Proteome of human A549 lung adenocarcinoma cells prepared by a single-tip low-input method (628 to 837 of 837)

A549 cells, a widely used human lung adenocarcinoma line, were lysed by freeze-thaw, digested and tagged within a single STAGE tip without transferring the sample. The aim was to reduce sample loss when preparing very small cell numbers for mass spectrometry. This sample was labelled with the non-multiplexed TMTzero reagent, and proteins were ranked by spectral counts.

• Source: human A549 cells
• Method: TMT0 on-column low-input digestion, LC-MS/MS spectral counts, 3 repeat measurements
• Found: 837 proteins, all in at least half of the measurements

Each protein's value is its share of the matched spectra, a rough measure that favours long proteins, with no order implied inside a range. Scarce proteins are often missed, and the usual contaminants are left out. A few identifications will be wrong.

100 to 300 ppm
• A1BG [P04217]
• ABCF1 [Q8NE71]
• ACADVL [P49748]
• ADH1B [P00325]
• AIMP2 [Q13155]
• ALDH3A2 [P51648]
• ALDH9A1 [P49189]
• ANP32B [Q92688]
• ANXA8L1 [Q5VT79]
• AP1G1 [O43747]
• AP2A1 [O95782]
• AP2B1 [P63010]
• API5 [Q9BZZ5]
• APMAP [Q9HDC9]
• ARHGAP1 [Q07960]
• ARPC1B [O15143]
• ARPC5 [O15511]
• ATP1A1 [P05023]
• ATP5F1D [P30049]
• ATP5PB [P24539]
• ATP5PF [P18859]
• BCLAF1 [Q9NYF8]
• BLMH [Q13867]
• BLVRA [P53004]
• BRIX1 [Q8TDN6]
• BUB3 [O43684]
• CALD1 [Q05682]
• CAPZA2 [P47755]
• CAV1 [Q03135]
• CAVIN1 [Q6NZI2]
• CBX3 [Q13185]
• CCDC124 [Q96CT7]
• CD59 [P13987]
• CDV3 [Q9UKY7]
• CFB [P00751]
• CIAPIN1 [Q6FI81]
• CISD1 [Q9NZ45]
• CKAP4 [Q07065]
• CKAP5 [Q14008]
• CLTB [P09497]
• CMPK1 [P30085]
• CNBP [P62633]
• COPS8 [Q99627]
• CORO1B [Q9BR76]
• COX5B [P10606]
• CSNK2A1 [P68400]
• CSNK2B [P67870]
• CSTB [P04080]
• CYRIB [Q9NUQ9]
• DBNL [Q9UJU6]
• DEFA1 [P59665]
• DHX15 [O43143]
• DNAJA2 [O60884]
• DNAJC7 [Q99615]
• DYNC1LI1 [Q9Y6G9]
• DYNC1LI2 [O43237]
• DYNLL1 [P63167]
• ECH1 [Q13011]
• ECPAS [Q5VYK3]
• EIF2A [Q9BY44]
• EIF2AK2 [P19525]
• EIF3J [O75822]
• ELAVL1 [Q15717]
• EPHX1 [P07099]
• FAM120A [Q9NZB2]
• FEN1 [P39748]
• FH [P07954]
• FTSJ3 [Q8IY81]
• FUBP3 [Q96I24]
• GALE [Q14376]
• GFPT1 [Q06210]
• GLS [O94925]
• GRHPR [Q9UBQ7]
• GSTO1 [P78417]
• H1-2 [P16403]
• HADHB [P55084]
• HDLBP [Q00341]
• HNRNPA0 [Q13151]
• HPRT1 [P00492]
• HSD17B10 [Q99714]
• HSDL2 [Q6YN16]
• HSPA2 [P54652]
• HSPA6 [P17066]
• HUWE1 [Q7Z6Z7]
• IDH3B [O43837]
• IGF2BP3 [O00425]
• ILF2 [Q12905]
• IST1 [P53990]
• JPT2 [Q9H910]
• KHDRBS1 [Q07666]
• KTN1 [Q86UP2]
• LANCL1 [O43813]
• LARP1 [Q6PKG0]
• LRRFIP1 [Q32MZ4]
• LTA4H [P09960]
• LUC7L2 [Q9Y383]
• MANF [P55145]
• MAP2K1 [Q02750]
• MCM2 [P49736]
• MCM6 [Q14566]
• ME1 [P48163]
• MIF [P14174]
• MPST [P25325]
• MRPL12 [P52815]
• MTPN [P58546]
• MYBBP1A [Q9BQG0]
• NANS [Q9NR45]
• NASP [P49321]
• NCAPG [Q9BPX3]
• NDUFA4 [O00483]
• NME1 [P15531]
• NSFL1C [Q9UNZ2]
• NSUN2 [Q08J23]
• NUDT21 [O43809]
• PABPC4 [Q13310]
• PAFAH1B3 [Q15102]
• PARP1 [P09874]
• PBK [Q96KB5]
• PDHB [P11177]
• PDXK [O00764]
• PFAS [O15067]
• PFDN4 [Q9NQP4]
• PFKM [P08237]
• PGP [A6NDG6]
• PGRMC1 [O00264]
• PIR [O00625]
• PLIN3 [O60664]
• PPP2CB [P62714]
• PPP5C [P53041]
• PRPF19 [Q9UMS4]
• PSMA3 [P25788]
• PSMB3 [P49720]
• PTGES3 [Q15185]
• PUF60 [Q9UHX1]
• RAB14 [P61106]
• RAB1B [Q9H0U4]
• RAB7A [P51149]
• RAE1 [P78406]
• RBBP7 [Q16576]
• RBM39 [Q14498]
• RCC2 [Q9P258]
• RCN1 [Q15293]
• RNF213 [Q63HN8]
• RPS21 [P63220]
• RSL1D1 [O76021]
• SAE1 [Q9UBE0]
• SARNP [P82979]
• SARS1 [P49591]
• SBDS [Q9Y3A5]
• SEC31A [O94979]
• SEPTIN7 [Q16181]
• SERPINA3 [P01011]
• SERPINH1 [P50454]
• SF3B1 [O75533]
• SF3B2 [Q13435]
• SFXN1 [Q9H9B4]
• SHMT1 [P34896]
• SHTN1 [A0MZ66]
• SLC7A5 [Q01650]
• SNRPE [P62304]
• SNRPG [P62308]
• SOD2 [P04179]
• SPAG9 [O60271]
• SPR [P35270]
• SRM [P19623]
• SRP68 [Q9UHB9]
• SRP9 [P49458]
• SRSF7 [Q16629]
• SRXN1 [Q9BYN0]
• SSR4 [P51571]
• SSRP1 [Q08945]
• STAU1 [O95793]
• STOML2 [Q9UJZ1]
• SUCLG2 [Q96I99]
• SULT1A4 [P0DMN0]
• SUPT16H [Q9Y5B9]
• TAF15 [Q92804]
• TBCB [Q99426]
• TBCE [Q15813]
• TES [Q9UGI8]
• TFG [Q92734]
• TJP1 [Q07157]
• TKFC [Q3LXA3]
• TLN1 [Q9Y490]
• TMPO [P42166]
• TPD52L2 [O43399]
• TPM1 [P09493]
• TPT1 [P13693]
• TRA2B [P62995]
• TSN [Q15631]
• TUBB2A [Q13885]
• TWF2 [Q6IBS0]
• TXNDC17 [Q9BRA2]
• TXNDC9 [O14530]
• U2AF1 [Q01081]
• UBA6 [A0AVT1]
• UCK2 [Q9BZX2]
• UGT1A9 [O60656]
• UMPS [P11172]
• UQCRC1 [P31930]
• UQCRFS1P1 [P0C7P4]
• USP14 [P54578]
• VAPA [Q9P0L0]
• VASP [P50552]
• VBP1 [P61758]
• VIL1 [P09327]
• VPS26A [O75436]
• XPNPEP1 [Q9NQW7]
• ZC3H15 [Q8WU90]
• ZC3HAV1 [Q7Z2W4]